Caenorhabditis elegans CELE_Y53H1B.2 (Slit-like 3 protein)

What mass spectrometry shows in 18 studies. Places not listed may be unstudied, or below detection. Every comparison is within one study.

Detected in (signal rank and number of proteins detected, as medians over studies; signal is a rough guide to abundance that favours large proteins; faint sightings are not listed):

* adult worm: rank 260 of 1900 (1 study)
* dauer larva: rank 1100 of 3100 (1 study)
* whole body: rank 1600 of 5100 (3 studies, 1300 to 3300)
* whole organism: rank 1800 of 4100 (6 studies, 980 to 1900)
* gonad: rank 1800 of 2700 (1 study)
* young adult: rank 2900 of 4900 (1 study)
* whole animal: rank 3100 of 5200 (2 studies, 2900 to 3200)

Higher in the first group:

* adult day 10 vs adult day 1 [single whole adult Caenorhabditis elegans worms]: 35-fold (n=10)
* adult day 5 vs adult day 1 [single whole adult Caenorhabditis elegans worms]: 32-fold (n=11)
* UV-B (60 mJ/cm2, 6 h) vs mock treatment [whole L1 larvae of Caenorhabditis elegans (wild type N2)]: 7.4-fold (n=5)
* UV-B (60 mJ/cm2, 6 h) vs mock treatment [whole L1 larvae of Caenorhabditis elegans lin-52(n771) mutants]: 7.3-fold (n=5)
* added Sip1 vs no added chaperone [insoluble fraction of lysate from non-synchronized hsp-17 deletion Caenorhabditis elegans heated at 37 °C]: 4.7-fold (n=4)
* day 15 vs day 1 of adulthood, wild type [whole adult C. elegans worms]: 2.3-fold (n=4)
* ncl-1 RNAi vs control RNAi at adult day 12 [whole adult Caenorhabditis elegans worms fed E. coli HT115]: 1.6-fold (n=5)
* adult day 12 vs adult day 2, both control RNAi [whole adult Caenorhabditis elegans worms fed E. coli HT115]: 2.7-fold (n=5)

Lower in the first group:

* mobility class C vs mobility class A [single whole aged Caenorhabditis elegans worms]: 1.5-fold (n=10)
* mobility class C vs mobility class B [single whole aged Caenorhabditis elegans worms]: 1.6-fold (n=10)
* L3 larvae (exiting dauer) vs dauer larvae [whole daf-2(e1370) mutant Caenorhabditis elegans larvae]: 11-fold (n=3)

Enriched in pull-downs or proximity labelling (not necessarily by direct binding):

* SUTU-7::TurboID pull-down vs SEC-61.B TurboID control [streptavidin pull-downs of biotinylated proteins from whole L4/young adult Caenorhabditis elegans MP3 strain]: 2.1-fold (n=3)
* SUTU-7::TurboID pull-down in maco-1 mutant vs SEC-61.B TurboID control [streptavidin pull-downs of biotinylated proteins from whole L4/young adult Caenorhabditis elegans MP3 strain]: 2.4-fold (n=3)